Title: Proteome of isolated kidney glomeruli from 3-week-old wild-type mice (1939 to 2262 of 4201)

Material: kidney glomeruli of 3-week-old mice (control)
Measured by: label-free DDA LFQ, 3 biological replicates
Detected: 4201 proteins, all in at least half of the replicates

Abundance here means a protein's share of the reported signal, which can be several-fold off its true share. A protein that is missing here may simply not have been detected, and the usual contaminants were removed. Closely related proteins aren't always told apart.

Cda Cytidine deaminase [P56389] — 53 ppm
Pdxdc1 Pyridoxal-dependent decarboxylase domain-containing protein 1 [Q99K01] — 53 ppm
Pygl Glycogen phosphorylase, liver form [Q9ET01] — 53 ppm
Lmf2 Lipase maturation factor 2 [Q8C3X8] — 53 ppm
Pi4ka Phosphatidylinositol 4-kinase alpha [E9Q3L2] — 53 ppm
Sh3glb1 Endophilin-B1 [Q9JK48] — 53 ppm
Acss2 Acetyl-coenzyme A synthetase, cytoplasmic [Q9QXG4] — 52 ppm
Znf22 Zinc finger protein 22 [Q9ERU3] — 52 ppm
Ddx23 Probable ATP-dependent RNA helicase DDX23 [D3Z0M9] — 52 ppm
Sts Steryl-sulfatase [P50427] — 52 ppm
Eps15 Epidermal growth factor receptor substrate 15 [P42567] — 52 ppm
Ptcd3 Small ribosomal subunit protein mS39 [Q14C51] — 52 ppm
Txnrd2 Thioredoxin reductase 2, mitochondrial [Q9JLT4] — 52 ppm
G3bp2 Ras GTPase-activating protein-binding protein 2 [P97379] — 52 ppm
Tmem65 Transmembrane protein 65 [Q4VAE3] — 52 ppm
Colgalt1 Procollagen galactosyltransferase 1 [Q8K297] — 52 ppm
Maob Amine oxidase [flavin-containing] B [Q8BW75] — 52 ppm
Mtor Serine/threonine-protein kinase mTOR [Q9JLN9] — 52 ppm
Rheb GTP-binding protein Rheb [Q921J2] — 51 ppm
Wdr5 WD repeat-containing protein 5 [P61965] — 51 ppm
Abcf1 ATP-binding cassette sub-family F member 1 [Q6P542] — 51 ppm
Trappc3 Trafficking protein particle complex subunit 3 [O55013] — 51 ppm
Arhgap29 Rho GTPase-activating protein 29 [Q8CGF1] — 51 ppm
Hnrnph2 Heterogeneous nuclear ribonucleoprotein H2 [P70333] — 51 ppm
Mat2b Methionine adenosyltransferase 2 subunit beta [Q99LB6] — 51 ppm
Dock6 Dedicator of cytokinesis protein 6 [Q8VDR9] — 51 ppm
Eogt EGF domain-specific O-linked N-acetylglucosamine transferase [Q8BYW9] — 51 ppm
Ethe1 Persulfide dioxygenase ETHE1, mitochondrial [Q9DCM0] — 51 ppm
Mettl26 Methyltransferase-like 26 [Q9DCS2] — 51 ppm
Gbp9 Guanylate-binding protein 9 [Q8BTS3] — 51 ppm
Faf2 FAS-associated factor 2 [Q3TDN2] — 51 ppm
Rmdn1 Regulator of microtubule dynamics protein 1 [Q9DCV4] — 51 ppm
Xpo5 Exportin-5 [Q924C1] — 50 ppm
Sntb2 Beta-2-syntrophin [Q61235] — 50 ppm
Fermt3 Fermitin family homolog 3 [Q8K1B8] — 50 ppm
Mtnd4 NADH-ubiquinone oxidoreductase chain 4 [P03911] — 50 ppm
Washc5 WASH complex subunit 5 [Q8C2E7] — 50 ppm
Hacd3 Very-long-chain (3R)-3-hydroxyacyl-CoA dehydratase 3 [Q8K2C9] — 50 ppm
Dock4 Dedicator of cytokinesis protein 4 [P59764] — 50 ppm
Gfpt1 Glutamine--fructose-6-phosphate aminotransferase [isomerizing] 1 [P47856] — 50 ppm
Ca5b Carbonic anhydrase 5B, mitochondrial [Q9QZA0] — 50 ppm
Usp24 Ubiquitin carboxyl-terminal hydrolase 24 [B1AY13] — 50 ppm
Cd47 Leukocyte surface antigen CD47 [Q61735] — 50 ppm
Scamp3 Secretory carrier-associated membrane protein 3 [O35609] — 50 ppm
Ostf1 Osteoclast-stimulating factor 1 [Q62422] — 50 ppm
Erp29 Endoplasmic reticulum resident protein 29 [P57759] — 50 ppm
Xrn2 5'-3' exoribonuclease 2 [Q9DBR1] — 49 ppm
Fggy FGGY carbohydrate kinase domain-containing protein [A2AJL3] — 49 ppm
Prrc2c Protein PRRC2C [Q3TLH4] — 49 ppm
Tmem30a Cell cycle control protein 50A [Q8VEK0] — 49 ppm
Mpp1 55 kDa erythrocyte membrane protein [P70290] — 49 ppm
Caskin2 Caskin-2 [Q8VHK1] — 49 ppm
Ccdc93 Coiled-coil domain-containing protein 93 [Q7TQK5] — 49 ppm
Gnai1 Guanine nucleotide-binding protein G(i) subunit alpha-1 [B2RSH2] — 49 ppm
Epb41l3 Band 4.1-like protein 3 [Q9WV92] — 49 ppm
Epb41l1 Band 4.1-like protein 1 [Q9Z2H5] — 49 ppm
Atp6v0a1 V-type proton ATPase 116 kDa subunit a 1 [Q9Z1G4] — 49 ppm
Baz1b Tyrosine-protein kinase BAZ1B [Q9Z277] — 49 ppm
Manba Beta-mannosidase [Q8K2I4] — 49 ppm
Cbr4 3-oxoacyl-[acyl-carrier-protein] reductase [Q91VT4] — 49 ppm
P4ha1 Prolyl 4-hydroxylase subunit alpha-1 [Q60715] — 49 ppm
Irgm1 Immunity-related GTPase family M protein 1 [Q60766] — 49 ppm
Sh3glb2 Endophilin-B2 [Q8R3V5] — 49 ppm
Birc6 Dual E2 ubiquitin-conjugating enzyme/E3 ubiquitin-protein ligase BIRC6 [O88738] — 48 ppm
Acp1 Low molecular weight phosphotyrosine protein phosphatase [Q9D358] — 48 ppm
Rdh14 Retinol dehydrogenase 14 [Q9ERI6] — 48 ppm
Nln Neurolysin, mitochondrial [Q91YP2] — 48 ppm
Gcnt1 Beta-1,3-galactosyl-O-glycosyl-glycoprotein beta-1,6-N-acetylglucosaminyltransferase [Q09324] — 48 ppm
Ace2 Angiotensin-converting enzyme 2 [Q8R0I0] — 48 ppm
Ctsa Lysosomal protective protein [P16675] — 48 ppm
Ifitm3 Interferon-induced transmembrane protein 3 [Q9CQW9] — 48 ppm
Sympk Symplekin [Q80X82] — 48 ppm
Ptpn14 Tyrosine-protein phosphatase non-receptor type 14 [Q62130] — 48 ppm
Pspc1 Paraspeckle component 1 [Q8R326] — 48 ppm
Map1s Microtubule-associated protein 1S [Q8C052] — 48 ppm
Ptpn1 Tyrosine-protein phosphatase non-receptor type 1 [P35821] — 48 ppm
Lsm8 U6 snRNA-associated Sm-like protein LSm8 [Q6ZWM4] — 48 ppm
Srgap2 SLIT-ROBO Rho GTPase-activating protein 2 [Q91Z67] — 48 ppm
Atp5mc1/Atp5mc3/Atp5mc2 ATP synthase F(0) complex subunit C1, mitochondrial [Q9CR84] — 48 ppm, found in 2 of 3
Cyb5r1 NADH-cytochrome b5 reductase 1 [Q9DB73] — 48 ppm
Epn3 Epsin-3 [Q91W69] — 48 ppm
Ssbp1 Single-stranded DNA-binding protein, mitochondrial [Q9CYR0] — 48 ppm
Dnajc5 DnaJ homolog subfamily C member 5 [P60904] — 48 ppm
Slc12a4 Solute carrier family 12 member 4 [Q9JIS8] — 48 ppm
Tiprl TIP41-like protein [Q8BH58] — 48 ppm
Phldb2 Pleckstrin homology-like domain family B member 2 [Q8K1N2] — 48 ppm
Nsun2 RNA cytosine C(5)-methyltransferase NSUN2 [Q1HFZ0] — 48 ppm
Lrrc1 Leucine-rich repeat-containing protein 1 [Q80VQ1] — 48 ppm
Gbf1 Golgi-specific brefeldin A-resistance guanine nucleotide exchange factor 1 [Q6DFZ1] — 48 ppm
Acnat1 Acyl-coenzyme A amino acid N-acyltransferase 1 [A2AKK5] — 48 ppm
Slc47a1 Multidrug and toxin extrusion protein 1 [Q8K0H1] — 48 ppm
Vps13c Intermembrane lipid transfer protein VPS13C [Q8BX70] — 47 ppm
Atp6v1c2 V-type proton ATPase subunit C 2 [Q99L60] — 47 ppm
Tmem205 Transmembrane protein 205 [Q91XE8] — 47 ppm
Efnb1 Ephrin-B1 [P52795] — 47 ppm
Kpna6 Importin subunit alpha-7 [O35345] — 47 ppm
Pea15 Astrocytic phosphoprotein PEA-15 [Q62048] — 47 ppm
Swap70 Switch-associated protein 70 [Q6A028] — 47 ppm
Pdk1 [Pyruvate dehydrogenase (acetyl-transferring)] kinase isozyme 1, mitochondrial [Q8BFP9] — 47 ppm
Inpp5a Inositol polyphosphate-5-phosphatase A [Q7TNC9] — 47 ppm
Cops5 COP9 signalosome complex subunit 5 [O35864] — 47 ppm
Renbp N-acylglucosamine 2-epimerase [P82343] — 47 ppm
Phf5a PHD finger-like domain-containing protein 5A [P83870] — 47 ppm
Pip4k2c Phosphatidylinositol 5-phosphate 4-kinase type-2 gamma [Q91XU3] — 47 ppm
Ralb Ras-related protein Ral-B [Q9JIW9] — 47 ppm
Stk39 STE20/SPS1-related proline-alanine-rich protein kinase [Q9Z1W9] — 47 ppm
Vps35l VPS35 endosomal protein-sorting factor-like [Q8BWQ6] — 47 ppm
Fdx1 Adrenodoxin, mitochondrial [P46656] — 47 ppm
Sar1b Small COPII coat GTPase SAR1B [Q9CQC9] — 47 ppm
Cyp2d22 Cytochrome P450 [Q9JKY7] — 47 ppm
Itpa Inosine triphosphate pyrophosphatase [Q9D892] — 47 ppm
Aarsd1 Alanyl-tRNA editing protein Aarsd1 [Q3THG9] — 47 ppm
Eif4g3 Eukaryotic translation initiation factor 4 gamma 3 [Q80XI3] — 47 ppm
Wls Protein wntless homolog [Q6DID7] — 46 ppm
Pkn1 Serine/threonine-protein kinase N1 [P70268] — 46 ppm
Ppif Peptidyl-prolyl cis-trans isomerase F, mitochondrial [Q99KR7] — 46 ppm
Aak1 AP2-associated protein kinase 1 [Q3UHJ0] — 46 ppm
Nos1ap Carboxyl-terminal PDZ ligand of neuronal nitric oxide synthase protein [Q9D3A8] — 46 ppm, found in 2 of 3
Ybx3 Y-box-binding protein 3 [Q9JKB3] — 46 ppm
Cnp 2',3'-cyclic-nucleotide 3'-phosphodiesterase [P16330] — 46 ppm
Hmgcs1 Hydroxymethylglutaryl-CoA synthase, cytoplasmic [Q8JZK9] — 46 ppm
App Amyloid-beta precursor protein [P12023] — 46 ppm
Sdhd Succinate dehydrogenase [ubiquinone] cytochrome b small subunit, mitochondrial [Q9CXV1] — 46 ppm
Ppfia1 Ppfia1 protein [B2RXW8] — 46 ppm
Exoc2 Exocyst complex component 2 [Q9D4H1] — 46 ppm
Lrrc8c Volume-regulated anion channel subunit LRRC8C [Q8R502] — 46 ppm
Atp5pf ATP synthase peripheral stalk subunit F6, mitochondrial [P97450] — 46 ppm
Adprh ADP-ribosylhydrolase ARH1 [P54923] — 46 ppm
Ppp5c Serine/threonine-protein phosphatase 5 [Q60676] — 46 ppm
Ddx42 ATP-dependent RNA helicase DDX42 [Q810A7] — 46 ppm
Rad21 Double-strand-break repair protein rad21 homolog [Q61550] — 46 ppm
Mcee Methylmalonyl-CoA epimerase, mitochondrial [Q9D1I5] — 46 ppm
Cd59a CD59A glycoprotein [O55186] — 46 ppm, found in 2 of 3
Arap3 Arf-GAP with Rho-GAP domain, ANK repeat and PH domain-containing protein 3 [Q8R5G7] — 46 ppm
Nt5c3a Cytosolic 5'-nucleotidase 3A [Q9D020] — 46 ppm
Gripap1 GRIP1-associated protein 1 [Q8VD04] — 46 ppm
Brox BRO1 domain-containing protein BROX [Q8K2Q7] — 46 ppm
Plpbp Pyridoxal phosphate homeostasis protein [Q9Z2Y8] — 46 ppm
Pgm3 Phosphoacetylglucosamine mutase [Q9CYR6] — 46 ppm
Usp14 Ubiquitin carboxyl-terminal hydrolase 14 [Q9JMA1] — 45 ppm
Mon2 Protein MON2 homolog [Q80TL7] — 45 ppm
Rpia Ribose-5-phosphate isomerase [P47968] — 45 ppm
Ergic1 Endoplasmic reticulum-Golgi intermediate compartment protein 1 [Q9DC16] — 45 ppm
Mpdu1 Mannose-P-dolichol utilization defect 1 protein [Q9R0Q9] — 45 ppm
Exoc7 Exocyst complex component 7 [O35250] — 45 ppm
Smpd2 Sphingomyelin phosphodiesterase 2 [O70572] — 45 ppm
L2hgdh L-2-hydroxyglutarate dehydrogenase, mitochondrial [Q91YP0] — 45 ppm
Glb1 Beta-galactosidase [P23780] — 45 ppm
Pnkp Bifunctional polynucleotide phosphatase/kinase [Q9JLV6] — 45 ppm
Chtop Chromatin target of PRMT1 protein [Q9CY57] — 45 ppm
Drg2 Developmentally-regulated GTP-binding protein 2 [Q9QXB9] — 45 ppm
Vnn1 Pantetheinase [Q9Z0K8] — 45 ppm
Ociad1 OCIA domain-containing protein 1 [Q9CRD0] — 45 ppm
Pard6b Partitioning defective 6 homolog beta [Q9JK83] — 45 ppm
Tom1 Target of Myb1 membrane trafficking protein [O88746] — 45 ppm
Cox15 Heme A synthase COX15 [Q8BJ03] — 45 ppm
G6pc1 Glucose-6-phosphatase catalytic subunit 1 [P35576] — 45 ppm
Acot7 Cytosolic acyl coenzyme A thioester hydrolase [Q91V12] — 44 ppm
Dhodh Dihydroorotate dehydrogenase (quinone), mitochondrial [O35435] — 44 ppm
Drg1 Developmentally-regulated GTP-binding protein 1 [P32233] — 44 ppm
Rprd1b Regulation of nuclear pre-mRNA domain-containing protein 1B [Q9CSU0] — 44 ppm
Ggt5 Glutathione hydrolase 5 proenzyme [Q9Z2A9] — 44 ppm
Srsf6 Serine/arginine-rich splicing factor 6 [Q3TWW8] — 44 ppm
Edf1 Endothelial differentiation-related factor 1 [Q9JMG1] — 44 ppm
Rnf2 E3 ubiquitin-protein ligase RING2 [Q9CQJ4] — 44 ppm
Tnpo3 Transportin-3 [Q6P2B1] — 44 ppm
Slmap Sarcolemmal membrane-associated protein [Q3URD3] — 44 ppm
Mrps5 Small ribosomal subunit protein uS5m [Q99N87] — 44 ppm
Hmox2 Heme oxygenase 2 [O70252] — 44 ppm
Ctcf Transcriptional repressor CTCF [Q61164] — 44 ppm
Uchl5 Ubiquitin carboxyl-terminal hydrolase isozyme L5 [Q9WUP7] — 44 ppm
Pm20d1 N-fatty-acyl-amino acid synthase/hydrolase PM20D1 [Q8C165] — 44 ppm
Zfr Zinc finger RNA-binding protein [O88532] — 44 ppm
Pdzk1ip1 PDZK1-interacting protein 1 [Q9CQH0] — 44 ppm
Cdv3 Protein CDV3 [Q4VAA2] — 44 ppm
Pycr2 Pyrroline-5-carboxylate reductase 2 [Q922Q4] — 44 ppm
Spcs3 Signal peptidase complex subunit 3 [Q6ZWQ7] — 44 ppm
Pcyt1a Choline-phosphate cytidylyltransferase A [P49586] — 44 ppm
Cav2 Caveolin-2 [Q9WVC3] — 44 ppm
Pigs GPI-anchor transamidase component PIGS [Q6PD26] — 44 ppm
Klc4 Kinesin light chain 4 [Q9DBS5] — 43 ppm
Ppm1a Protein phosphatase 1A [P49443] — 43 ppm
Sptlc2 Serine palmitoyltransferase 2 [P97363] — 43 ppm
Ate1 Arginyl-tRNA--protein transferase 1 [Q9Z2A5] — 43 ppm
Nostrin Nostrin [Q6WKZ7] — 43 ppm
Cops6 COP9 signalosome complex subunit 6 [O88545] — 43 ppm
Lypla1 Acyl-protein thioesterase 1 [P97823] — 43 ppm
Abcb8 Mitochondrial potassium channel ATP-binding subunit [Q9CXJ4] — 43 ppm
Nhlrc2 NHL repeat-containing protein 2 [Q8BZW8] — 43 ppm
Supv3l1 ATP-dependent RNA helicase SUPV3L1, mitochondrial [Q80YD1] — 43 ppm
Cpa3 Mast cell carboxypeptidase A [P15089] — 43 ppm, found in 2 of 3
Dynll2 Dynein light chain 2, cytoplasmic [Q9D0M5] — 43 ppm
Mrpl19 Large ribosomal subunit protein bL19m [Q9D338] — 43 ppm
Mrps9 Small ribosomal subunit protein uS9m [Q9D7N3] — 43 ppm
Hykk Hydroxylysine kinase [Q5U5V2] — 43 ppm
Hectd3 E3 ubiquitin-protein ligase HECTD3 [Q3U487] — 43 ppm
Actr10 Actin-related protein 10 [Q9QZB7] — 43 ppm
Fdxr NADPH:adrenodoxin oxidoreductase, mitochondrial [Q61578] — 43 ppm
Adss2 Adenylosuccinate synthetase isozyme 2 [P46664] — 43 ppm
Pgap1 GPI inositol-deacylase [Q3UUQ7] — 43 ppm
Nolc1 Nucleolar and coiled-body phosphoprotein 1 [E9Q5C9] — 42 ppm
Gbp7 Guanylate-binding protein 7 [Q91Z40] — 42 ppm
Pycard Apoptosis-associated speck-like protein containing a CARD [Q9EPB4] — 42 ppm
Dcakd Dephospho-CoA kinase domain-containing protein [Q8BHC4] — 42 ppm
Hdhd2 Haloacid dehalogenase-like hydrolase domain-containing protein 2 [Q3UGR5] — 42 ppm
Acsm5 Acyl-coenzyme A synthetase ACSM5, mitochondrial [Q8BGA8] — 42 ppm
Tinagl1 Tubulointerstitial nephritis antigen-like [Q99JR5] — 42 ppm
Adpgk ADP-dependent glucokinase [Q8VDL4] — 42 ppm
Znf512 Zinc finger protein 512 [Q69Z99] — 42 ppm
S100a1 Protein S100-A1 [P56565] — 42 ppm
Uroc1 Urocanate hydratase [Q8VC12] — 42 ppm
Snrpb2 U2 small nuclear ribonucleoprotein B'' [Q9CQI7] — 42 ppm
Rab8b Ras-related protein Rab-8B [P61028] — 42 ppm
Dpm1 Dolichol-phosphate mannosyltransferase subunit 1 [O70152] — 42 ppm
Cmtm7 CKLF-like MARVEL transmembrane domain-containing protein 7 [Q9ESD6] — 42 ppm
Mtco1 Cytochrome c oxidase subunit 1 [P00397] — 42 ppm, found in 2 of 3
Rcn2 Reticulocalbin-2 [Q8BP92] — 42 ppm
Mpst 3-mercaptopyruvate sulfurtransferase [Q99J99] — 42 ppm
Srrm1 Serine/arginine repetitive matrix protein 1 [Q52KI8] — 42 ppm
Patj InaD-like protein [Q63ZW7] — 42 ppm
Prom1 Prominin-1 [O54990] — 42 ppm
Atox1 Copper transport protein ATOX1 [O08997] — 41 ppm
Mcur1 Mitochondrial calcium uniporter regulator 1 [Q9CXD6] — 41 ppm
Myo5b Unconventional myosin-Vb [P21271] — 41 ppm
Impa2 Inositol monophosphatase 2 [Q91UZ5] — 41 ppm
Nit1 Deaminated glutathione amidase [Q8VDK1] — 41 ppm
Snrpe Small nuclear ribonucleoprotein E [P62305] — 41 ppm
Pafah1b3 Platelet-activating factor acetylhydrolase IB subunit alpha1 [Q61205] — 41 ppm
Prpf31 U4/U6 small nuclear ribonucleoprotein Prp31 [Q8CCF0] — 41 ppm
Sec62 Translocation protein SEC62 [Q8BU14] — 41 ppm
Slc13a3 Na(+)/dicarboxylate cotransporter 3 [Q91Y63] — 41 ppm
Calcrl Calcitonin gene-related peptide type 1 receptor [Q9R1W5] — 41 ppm
Fubp3 Far upstream element (FUSE) binding protein 3 [A2AJ72] — 41 ppm
Pxmp2 Peroxisomal membrane protein 2 [P42925] — 41 ppm
Myo7b Unconventional myosin-VIIb [Q99MZ6] — 41 ppm
Fcho2 F-BAR domain only protein 2 [Q3UQN2] — 41 ppm
Rtn4ip1 NAD(P)H oxidoreductase RTN4IP1, mitochondrial [Q924D0] — 41 ppm
Rufy1 RUN and FYVE domain-containing protein 1 [Q8BIJ7] — 41 ppm
Rsl1d1 Ribosomal L1 domain-containing protein 1 [Q8BVY0] — 41 ppm
Diaph1 Protein diaphanous homolog 1 [O08808] — 41 ppm
Acss3 Acyl-CoA synthetase short-chain family member 3, mitochondrial [Q14DH7] — 41 ppm
Ube2i SUMO-conjugating enzyme UBC9 [P63280] — 41 ppm
Ilvbl 2-hydroxyacyl-CoA lyase 2 [Q8BU33] — 40 ppm
Atp5mk ATP synthase F(0) complex subunit k, mitochondrial [Q78IK2] — 40 ppm, found in 2 of 3
Rab1b Ras-related protein Rab-1B [Q9D1G1] — 40 ppm
Unc45a Protein unc-45 homolog A [Q99KD5] — 40 ppm
Echdc1 Ethylmalonyl-CoA decarboxylase [Q9D9V3] — 40 ppm
Psap Prosaposin [Q61207] — 40 ppm
Gipc2 PDZ domain-containing protein GIPC2 [Q9Z2H7] — 40 ppm
Lsm14a Protein LSM14 homolog A [Q8K2F8] — 40 ppm
Iah1 Isoamyl acetate-hydrolyzing esterase 1 homolog [Q9DB29] — 40 ppm
Skt Sickle tail protein [A2AQ25] — 40 ppm
Q8C3W1 Uncharacterized protein C1orf198 homolog — 40 ppm
Ppm1f Protein phosphatase 1F [Q8CGA0] — 40 ppm
Acp6 Lysophosphatidic acid phosphatase type 6 [Q8BP40] — 40 ppm
Dhrs7 Dehydrogenase/reductase SDR family member 7 [Q9CXR1] — 40 ppm
Eefsec Selenocysteine-specific elongation factor [Q9JHW4] — 40 ppm
Fmnl2 Formin-like protein 2 [A2APV2] — 40 ppm
QNG1 Queuosine 5'-phosphate N-glycosylase/hydrolase [G3X8U3] — 40 ppm
Eif3k Eukaryotic translation initiation factor 3 subunit K [Q9DBZ5] — 40 ppm
Man2b1 Lysosomal alpha-mannosidase [O09159] — 40 ppm
Mob1a/Mob1b MOB kinase activator 1A [Q921Y0] — 39 ppm
Myadm Myeloid-associated differentiation marker [O35682] — 39 ppm
Abcf2 ATP-binding cassette sub-family F member 2 [Q99LE6] — 39 ppm
Pgls 6-phosphogluconolactonase [Q9CQ60] — 39 ppm
Naa50 N-alpha-acetyltransferase 50 [Q6PGB6] — 39 ppm
Ca15 Carbonic anhydrase 15 [Q99N23] — 39 ppm
Snrnp40 U5 small nuclear ribonucleoprotein 40 kDa protein [Q6PE01] — 39 ppm
Nfu1 NFU1 iron-sulfur cluster scaffold homolog, mitochondrial [Q9QZ23] — 39 ppm
Kpna4 Importin subunit alpha-3 [O35343] — 39 ppm
Cpq Carboxypeptidase Q [Q9WVJ3] — 39 ppm
Psme3 Proteasome activator complex subunit 3 [P61290] — 39 ppm
Polr2h DNA-directed RNA polymerases I, II, and III subunit RPABC3 [Q923G2] — 39 ppm
Ahcyl1 S-adenosylhomocysteine hydrolase-like protein 1 [Q80SW1] — 39 ppm
Araf Serine/threonine-protein kinase A-Raf [P04627] — 39 ppm
Yy1 Transcriptional repressor protein YY1 [Q00899] — 39 ppm
Kdelr1/Kdelr2 ER lumen protein-retaining receptor 1 [Q99JH8] — 39 ppm
Ppat Amidophosphoribosyltransferase [Q8CIH9] — 39 ppm
Arhgap24 Rho GTPase-activating protein 24 [Q8C4V1] — 39 ppm
Ikbkb Inhibitor of nuclear factor kappa-B kinase subunit beta [O88351] — 38 ppm
Pecam1 Platelet endothelial cell adhesion molecule [Q08481] — 38 ppm
Emc7 Endoplasmic reticulum membrane protein complex subunit 7 [Q9EP72] — 38 ppm
Rcn1 Reticulocalbin-1 [Q05186] — 38 ppm
Mcm3 DNA replication licensing factor MCM3 [P25206] — 38 ppm
Ppme1 Protein phosphatase methylesterase 1 [Q8BVQ5] — 38 ppm
Pdcd4 Programmed cell death protein 4 [Q61823] — 38 ppm
Ubap2l Ubiquitin-associated protein 2-like [Q80X50] — 38 ppm
Slc33a1 Acetyl-coenzyme A transporter 1 [Q99J27] — 38 ppm
Prpsap1 Phosphoribosyl pyrophosphate synthase-associated protein 1 [Q9D0M1] — 38 ppm
Fgd5 FYVE, RhoGEF and PH domain-containing protein 5 [Q80UZ0] — 38 ppm
Letmd1 LETM1 domain-containing protein 1 [Q924L1] — 38 ppm
Paip1 Polyadenylate-binding protein-interacting protein 1 [Q8VE62] — 38 ppm
Cad Multifunctional protein CAD [B2RQC6] — 38 ppm
Abcc2 ATP-binding cassette sub-family C member 2 [Q8VI47] — 38 ppm
Strn Striatin [O55106] — 38 ppm
Cldn5 Claudin-5 [O54942] — 38 ppm, found in 2 of 3
Cdk9 Cyclin-dependent kinase 9 [Q99J95] — 38 ppm
Mrps26 Small ribosomal subunit protein mS26 [Q80ZS3] — 38 ppm
Tmem201 Transmembrane protein 201 [A2A8U2] — 38 ppm
Srsf10 Serine/arginine-rich splicing factor 10 [Q9R0U0] — 38 ppm
Cenpv Centromere protein V [Q9CXS4] — 38 ppm
Bag5 BAG family molecular chaperone regulator 5 [Q8CI32] — 38 ppm
U2surp U2 snRNP-associated SURP motif-containing protein [Q6NV83] — 38 ppm
Cyp2s1 Cytochrome P450 2S1 [Q9DBX6] — 38 ppm
Abcc1 Multidrug resistance-associated protein 1 [O35379] — 38 ppm
Cpsf2 Cleavage and polyadenylation specificity factor subunit 2 [O35218] — 38 ppm
Mrrf Ribosome-recycling factor, mitochondrial [Q9D6S7] — 38 ppm
Aspa Aspartoacylase [Q8R3P0] — 38 ppm
Chmp2a Charged multivesicular body protein 2a [Q9DB34] — 38 ppm
Ppp2r5e Serine/threonine-protein phosphatase 2A 56 kDa regulatory subunit epsilon isoform [Q61151] — 38 ppm
Msi2 RNA-binding protein Musashi homolog 2 [Q920Q6] — 38 ppm
Arhgap28 Rho GTPase-activating protein 28 [Q8BN58] — 38 ppm
Armc10 Armadillo repeat-containing protein 10 [Q9D0L7] — 38 ppm
Ccdc51 Mitochondrial potassium channel [Q3URS9] — 37 ppm
Pcna Proliferating cell nuclear antigen [P17918] — 37 ppm
Rcsd1 CapZ-interacting protein [Q3UZA1] — 37 ppm
Pgrmc2 Membrane-associated progesterone receptor component 2 [Q80UU9] — 37 ppm
Mtatp6 ATP synthase F(0) complex subunit a [P00848] — 37 ppm
Rmdn3 Regulator of microtubule dynamics protein 3 [Q3UJU9] — 37 ppm
Slc25a51 Mitochondrial nicotinamide adenine dinucleotide transporter SLC25A51 [Q5HZI9] — 37 ppm
Sart1 U4/U6.U5 tri-snRNP-associated protein 1 [Q9Z315] — 37 ppm
Trip6 Thyroid receptor-interacting protein 6 [Q9Z1Y4] — 37 ppm
Naxe NAD(P)H-hydrate epimerase [Q8K4Z3] — 37 ppm
Exoc3 Exocyst complex component 3 [Q6KAR6] — 37 ppm